== GDP ==

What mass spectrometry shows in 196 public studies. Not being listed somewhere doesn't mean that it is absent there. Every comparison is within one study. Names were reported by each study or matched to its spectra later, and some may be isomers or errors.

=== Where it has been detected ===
* infected red blood cells (Plasmodium falciparum with Homo sapiens)	13 studies
* liver (Mus musculus)	12 studies
* kidney (Mus musculus)	7 studies
* K562 cells (Homo sapiens)	6 studies
* bone marrow-derived macrophages (Mus musculus)	5 studies
* red blood cells (Homo sapiens)	4 studies
* heart (Mus musculus)	4 studies
* MDA-MB-231 cells (Homo sapiens)	3 studies
* blood plasma (Homo sapiens)	3 studies
* blood plasma (Mus musculus)	3 studies
* brain (Mus musculus)	3 studies
* spleen (Mus musculus)	3 studies
* lung (Mus musculus)	3 studies
* liver (Rattus norvegicus)	3 studies
* cultured cells (Synechococcus elongatus)	3 studies
* larva (Danio rerio)	2 studies
* cultured cells (Enterococcus faecalis)	2 studies
* cultured cells (Escherichia coli)	2 studies
* A549 cells (Homo sapiens)	2 studies
* liver (Homo sapiens)	2 studies
* skeletal muscle (Homo sapiens)	2 studies
* platelets (Homo sapiens)	2 studies
* CAR T cells (Homo sapiens)	2 studies
* A375 cells (Homo sapiens)	2 studies
* left ventricle (Homo sapiens)	2 studies
* HEK293 cells (Homo sapiens)	2 studies
* SEM cells (Homo sapiens)	2 studies
* skeletal muscle (Mus musculus)	2 studies
* RAW264.7 cells (Mus musculus)	2 studies
* quadriceps muscle (Mus musculus)	2 studies
* brown adipose tissue (Mus musculus)	2 studies
* CD4+ T cells (Mus musculus)	2 studies
* cerebral cortex (Mus musculus)	2 studies
* retina (Mus musculus)	2 studies
* frontal cortex (Mus musculus)	2 studies
* gastrocnemius muscle (Mus musculus)	2 studies
* hippocampus (Rattus norvegicus)	2 studies
* lung (Rattus norvegicus)	2 studies
* cultured cells (Bacillus subtilis)	1 study
* whole animal (Caenorhabditis elegans)	1 study
* L1 larva (Caenorhabditis elegans)	1 study
* CHO cells (Cricetulus griseus)	1 study
* liver (Danio rerio)	1 study
* head (Drosophila melanogaster)	1 study
* A549 cells (Homo sapiens with Rickettsia parkeri)	1 study
* pancreas (Homo sapiens)	1 study
* glioma cells (Homo sapiens)	1 study
* iPSC-derived neurons (Homo sapiens)	1 study
* HepG2 cells (Homo sapiens)	1 study
* HTR-8/SVneo cells (Homo sapiens)	1 study
* fibroblasts (Homo sapiens)	1 study
* OVCAR-8 cells (Homo sapiens)	1 study
* NCI/ADR-RES cells (Homo sapiens)	1 study
* MCF7 cells (Homo sapiens)	1 study
* HT-1080 cells (Homo sapiens)	1 study
* HaCaT cells (Homo sapiens)	1 study
* HK-2 cells (Homo sapiens)	1 study
* 786-O cells (Homo sapiens)	1 study
* 786-M1A cells (Homo sapiens)	1 study
* 786-M2A cells (Homo sapiens)	1 study
* HOG cells (Homo sapiens)	1 study
* MOLM-13 cells (Homo sapiens)	1 study
* midbrain organoids (Homo sapiens)	1 study
* neutrophils (Homo sapiens)	1 study
* fallopian tube epithelial cells (Homo sapiens)	1 study
* ovarian cancer cells (Homo sapiens)	1 study
* UOK262 cells (Homo sapiens)	1 study
* prostate tumor xenograft (Homo sapiens with Mus musculus)	1 study
* multiple myeloma cells (Homo sapiens)	1 study
* peripheral blood mononuclear cells (Homo sapiens)	1 study
* tumor-associated myeloid cells (Homo sapiens)	1 study
* colorectal cancer cells (Homo sapiens)	1 study
* xenograft tumor (Homo sapiens with Mus musculus)	1 study
* cortical organoids (Homo sapiens)	1 study
* primary tumor (Homo sapiens)	1 study
* metastatic tumor (Homo sapiens)	1 study
* glioblastoma cells (Homo sapiens)	1 study
* JHOC-5 cells (Homo sapiens)	1 study
* skin-derived cells (Homo sapiens)	1 study
* U2OS cells (Homo sapiens)	1 study
* pulmonary artery smooth muscle cells (Homo sapiens)	1 study
* MDA-MB-453 cells (Homo sapiens)	1 study
* lymphoblastoid cells (Homo sapiens)	1 study
* iPSC-derived cardiomyocytes (Homo sapiens)	1 study
* MIA PaCa-2 cells (Homo sapiens)	1 study
* red blood cells (Homo sapiens with Plasmodium falciparum)	1 study
* blood (Homo sapiens)	1 study
* CAL-51 cells (Homo sapiens)	1 study
* A375-VR cells (Homo sapiens)	1 study
* natural killer cells (Homo sapiens)	1 study
* IMR-90 cells (Homo sapiens)	1 study
* H1299 cells (Homo sapiens)	1 study
* clear cell renal cell carcinoma (Homo sapiens)	1 study
* kidney (Homo sapiens)	1 study
* right atrium (Homo sapiens)	1 study
* right ventricle (Homo sapiens)	1 study
* cerebellum (Homo sapiens)	1 study
* lymphoblastoid cell lines (Homo sapiens)	1 study
* neural progenitor cells (Homo sapiens)	1 study
* iPSC-derived forebrain neurons (Homo sapiens)	1 study
* iPSC-derived forebrain excitatory neurons (Homo sapiens)	1 study
* 143B cells (Homo sapiens)	1 study
* 143B cells (Homo sapiens with Saccharomyces cerevisiae)	1 study
* NALM-6 cells (Homo sapiens)	1 study
* REH cells (Homo sapiens)	1 study
* PC-3 cells (Homo sapiens)	1 study
* MDS-L cells (Homo sapiens)	1 study
* SEM cells from CNS (Homo sapiens)	1 study
* T cells (Mus musculus)	1 study
* RAW264.7 cells (Mus musculus with murine norovirus 1)	1 study
* bone marrow (Mus musculus)	1 study
* kidney cortex (Mus musculus)	1 study
* cecal contents (Mus musculus)	1 study
* soft tissue sarcoma (Mus musculus)	1 study
* intestinal organoids (Mus musculus)	1 study
* podocytes (Mus musculus)	1 study
* stress erythroid progenitors (Mus musculus)	1 study
* red blood cells (Mus musculus)	1 study
* duodenum (Mus musculus)	1 study
* colon (Mus musculus)	1 study
* skeletal muscle (tibialis anterior) (Mus musculus)	1 study
* skeletal muscle (upper arm) (Mus musculus)	1 study
* 4T1 cells (Mus musculus)	1 study
* hematopoietic stem and progenitor cells (Mus musculus)	1 study
* tumor-infiltrating neutrophils (Mus musculus)	1 study
* intestinal epithelial cells (Mus musculus)	1 study
* Fh1fl/fl cells (Mus musculus)	1 study
* Fh1-/- cells (Mus musculus)	1 study
* kidney epithelial cells (Mus musculus)	1 study
* mesenchymal stem cells (Mus musculus)	1 study
* spleen B cells (Mus musculus)	1 study
* tumor-associated myeloid cells (Mus musculus)	1 study
* blood CD8+ T cells (Mus musculus)	1 study
* spleen and lymph node CD8+ T cells (Mus musculus)	1 study
* choroid plexus (Mus musculus)	1 study
* peripheral blood mononuclear cells (Mus musculus)	1 study
* dorsal root ganglion (Mus musculus)	1 study
* fetal brain (Mus musculus)	1 study
* fetal heart (Mus musculus)	1 study
* placenta (Mus musculus)	1 study
* MEL cells (Mus musculus)	1 study
* cecum (Mus musculus)	1 study
* small intestine (Mus musculus)	1 study
* blood serum (Mus musculus)	1 study
* embryonic liver (Mus musculus)	1 study
* embryonic cerebrospinal fluid (Mus musculus)	1 study
* bladder (Mus musculus)	1 study
* pancreas (Mus musculus)	1 study
* thymus (Mus musculus)	1 study
* tongue (Mus musculus)	1 study
* cortex (Mus musculus)	1 study
* hippocampus (Mus musculus)	1 study
* microglia (Mus musculus)	1 study
* peritoneal macrophages (Mus musculus)	1 study
* peritoneal macrophages (Mus musculus with Salmonella enterica)	1 study
* Pfa1 cells (Mus musculus)	1 study
* extensor digitorum longus muscle (Mus musculus)	1 study
* soleus muscle (Mus musculus)	1 study
* lung tumor-derived cell lines (Mus musculus)	1 study
* MPNST cell lines (Mus musculus)	1 study
* 3T3-L1 cells (Mus musculus)	1 study
* natural killer cells (Mus musculus)	1 study
* astrocytes (Mus musculus)	1 study
* small cell lung cancer cells (Mus musculus)	1 study
* CD8+ T cells (Mus musculus)	1 study
* rumen fluid (Ovis aries)	1 study
* cultured cells (Plasmodium falciparum)	1 study
* infected red blood cells (Plasmodium falciparum)	1 study
* cultured cells (Porphyromonas gingivalis)	1 study
* retina (Rattus norvegicus)	1 study
* renal medulla (Rattus norvegicus)	1 study
* gastrocnemius muscle (Rattus norvegicus)	1 study
* heart (Rattus norvegicus)	1 study
* white adipose tissue (Rattus norvegicus)	1 study
* kidney (Rattus norvegicus)	1 study
* brown adipose tissue (Rattus norvegicus)	1 study
* right atrium (Rattus norvegicus)	1 study
* cultured cells (Saccharomyces cerevisiae)	1 study
* adult female worms (Schistosoma mansoni)	1 study
* cultured cells (Trypanosoma brucei brucei)	1 study
* kernel (Zea mays)	1 study
* cecal microbiota (microbial community)	1 study
* lake water column (microbial community)	1 study

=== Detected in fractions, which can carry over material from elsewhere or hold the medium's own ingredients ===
* lymphoblastoid cell lines, culture medium (Homo sapiens)	1 study
* heart interstitial fluid, interstitial fluid (Mus musculus)	1 study
* kidney interstitial fluid, interstitial fluid (Mus musculus)	1 study
* liver interstitial fluid, interstitial fluid (Mus musculus)	1 study
* lung interstitial fluid, interstitial fluid (Mus musculus)	1 study
* mesenchymal stem cells, cytosol (Mus musculus)	1 study
* mesenchymal stem cells, mitochondria (Mus musculus)	1 study
* cultured cells, culture medium (Veillonella parvula)	1 study
* reactor water, culture medium (microbial community)	1 study

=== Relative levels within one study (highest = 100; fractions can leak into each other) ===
* Mus musculus: lung 100, heart 93, kidney 41, liver 29
* Mus musculus: heart interstitial fluid interstitial fluid 100, liver interstitial fluid interstitial fluid 52, lung interstitial fluid interstitial fluid 28, kidney interstitial fluid interstitial fluid 18

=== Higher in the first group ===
* MDI differentiation day 2 vs undifferentiated — mouse 3T3-L1 cells — 2× (n=3)
* Idh3b siRNA vs control siRNA, day 7 of differentiation — mouse 3T3-L1 cells — 2.3× (n=3)
* LPS priming and ATP stimulation vs untreated — bone marrow-derived macrophages from mice, cultured with L929-conditioned medium — 2.2× (n=4)
* GSH1 deletion vs wild type — Saccharomyces cerevisiae cells grown in synthetic complete medium — 1.7× (n=5)
* Fh1 knockout vs Fh1fl/fl, both with non-targeting siRNA — mouse Fh1-/- kidney-derived cell clones CL1 and CL19 vs mouse Fh1fl/fl kidney-derived cells — 2× (n=5)
* anoxia (0.1% O2) vs hypoxia (2% O2) — human HCT-116 colorectal cancer cells, aqueous-phase metabolite extract — 2.6× (n=10)
* high-sugar diet vs normal diet, both fasted — heads of adult Drosophila melanogaster fed a high-sugar diet vs heads of adult Drosophila melanogaster fed a normal diet — 2× (n=4)
* DCVC (12 h) vs untreated — human HTR-8/SVneo trophoblast cells — 2.6× (n=5)
* atovaquone (10x IC50, 2.5 h) vs untreated — MACS-purified trophozoite-stage Plasmodium falciparum-infected red blood cells from culture — 2.5× (n=3)
* CK-2-68 (10x IC50, 2.5 h) vs untreated — MACS-purified trophozoite-stage Plasmodium falciparum-infected red blood cells from culture — 2.1× (n=3)
* MLN0128 (10x IC50, 2.5 h) vs untreated — MACS-purified trophozoite-stage Plasmodium falciparum 3D7-infected human red blood cells — 1.7× (n=3)
* MMV1081413 (10x IC50, 2.5 h) vs no drug — purified 3D7 Plasmodium falciparum-infected human red blood cells — 1.8× (n=3)
* GF109203X (5 µM, 6 days) vs vehicle, both in 100 nM folic acid — human K562 cells — 1.6× (n=4)
* BCS vs vehicle — human NALM6 leukemia cells — 1.7× (n=3)
* BCS vs vehicle — human NALM6 leukemia cells — 1.6× (n=3)
* BCS copper chelation (6-8 days) vs vehicle — human NALM6 B-cell acute lymphoblastic leukemia cells — 2.5× (n=3)
* chemoresistant NCI/ADR-RES vs chemosensitive parental OVCAR-8 cells — human NCI/ADR-RES cancer cells vs human OVCAR-8 ovarian cancer cells — 2.8× (n=4)
* BCS vs vehicle — human SEM leukemia cells — 1.7× (n=3)
* 50 uM BCS for 14 days vs vehicle, in RFP-expressing cells — human SEM leukemia cells expressing RFP — 2× (n=3)
* BCS vs vehicle — human SEM leukemia cells — 2.2× (n=3)
* radiation plus nanoparticle therapy vs radiation alone — Gr1-positive tumor-associated myeloid cells isolated by magnetic beads from brain tumors of glioma-bearing mice — 2.2× (n=3)

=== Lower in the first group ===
* MDI differentiation day 8 vs undifferentiated — mouse 3T3-L1 cells — 3.4× (n=3)
* day 7 of differentiation vs day 0, control siRNA — mouse 3T3-L1 cells — 1.7× (n=3)
* vemurafenib-resistant vs parental — human A375 melanoma cells — 2.1× (n=4)
* lupus model vs control mice — bone marrow-derived macrophages from primary mice — 1.9× (n=5)
* G6pd knockout vs G6pd control — activated splenic naive CD8+ T cells from male C57BL/6J mice, cultured with anti-CD3, anti-CD28 and IL-2 for 24 h — 44× (n=3)
* Pgd knockout vs Pgd flox/flox control — activated splenic CD8+ T cells from mice, cultured 24 h with anti-CD3, anti-CD28 and IL-2 — 1.9× (n=3)
* histone H3 H113N mutant vs wild type — Saccharomyces cerevisiae cells grown in synthetic complete medium — 1.6× (n=5)
* 0.15 mM MnCl2 vs untreated — Bacillus subtilis mneP mneS mutant cells grown in LB — 2.4× (n=3)
* C9orf72 BAC transgene vs wild type, both given saline — frontal cortex of 6-month-old C9orf72 BAC transgenic mice vs frontal cortex of 6-month-old wild-type littermate mice — 1.6× (n=6)
* hypoxia (2% O2) vs normoxia (21% O2) — human HCT-116 colorectal cancer cells, aqueous-phase metabolite extract — 2.5× (n=10)
* paclitaxel (24 h) vs untreated — human HCT-116 colorectal cancer cells — 1.9× (n=4)
* 10 Gy irradiation vs no irradiation, both iron-infused — heart of adult mice — 2.5× (n=5)
* atovaquone (10x IC50, 2.5 h) vs untreated, drug-sensitive D6 strain — trophozoite-stage Plasmodium falciparum-infected human red blood cells — 1.7× (n=3)
* tadalafil analogue compound 19 (10x IC50, 2.5 h) vs DMSO — magnet-purified Plasmodium falciparum 3D7-infected human red blood cells — 4.2× (n=3, technical repeats)
* Dars2 knockout vs control, both Dars2 fl/fl mice given tamoxifen — intestinal epithelial cells from the proximal small intestine of adult Dars2 fl/fl mice — 1.8× (n=8)
* 100 nM folic acid vs 2000 nM folic acid — human K562 cells — 1.6× (n=3)
* SHIN1 (1.25 uM, 48 h) vs vehicle, both in 2000 nM folic acid — human K562 cells — 2.2× (n=3)
* 100 nM vs 2000 nM folic acid for 6 days, both with vehicle — human K562 cells — 1.9× (n=4)
* 100 nM OT82 vs untreated — human MDS-L myelodysplastic syndrome cells — 1.6× (n=4)
* BCS plus copper chloride vs BCS alone — human NALM6 leukemia cells — 1.6× (n=3)
* BCS with CuCl2 rescue vs BCS alone — human SEM leukemia cells — 2.4× (n=3)
* AOX overexpression vs RFP, both treated with 50 uM BCS — human SEM leukemia cells overexpressing AOX vs human SEM leukemia cells expressing RFP — 2.2× (n=3)
* pyruvate and uridine supplementation vs none, both with 50 uM BCS — human SEM leukemia cells — 1.6× (n=3)
* I3IN002 vs DMSO — human SEM B-ALL leukemia cells — 2.5× (n=3)
* PLX4720 (8 µM, 24 h) vs DMSO — human SKMEL5 subclone SC10 melanoma cells (BRAF-mutated, PLX4720-insensitive) — 2.2× (n=5)
* 8 Gy irradiation vs not irradiated, both saline-infused — spleen of mice — 5.1× (n=4)
* 9 Gy irradiation vs not irradiated, both saline-infused — spleen of mice — 5.2× (n=4)
* 10 Gy irradiation vs not irradiated, both saline-infused — spleen of mice — 14× (n=4)
* 11 Gy irradiation vs not irradiated, both saline-infused — spleen of mice — 12× (n=4); this study has 3 more such comparisons
* fasting for 4 hours vs fed ad libitum — whole Caenorhabditis elegans worms — 2.2× (n=3)
* PLX4720 (8 µM, 24 h) vs DMSO — human WM88 melanoma cells (BRAF-mutated, PLX4720-sensitive) — 2.3× (n=5)

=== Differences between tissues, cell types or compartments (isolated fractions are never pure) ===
* kidney vs heart — Mus musculus — 2.7× lower (n=8)
* kidney vs heart interstitial fluid — Mus musculus interstitial fluid — 6.6× lower (n=8)
* liver vs heart — Mus musculus — 3.4× lower (n=8)
* liver vs heart interstitial fluid — Mus musculus interstitial fluid — 2.5× lower (n=8)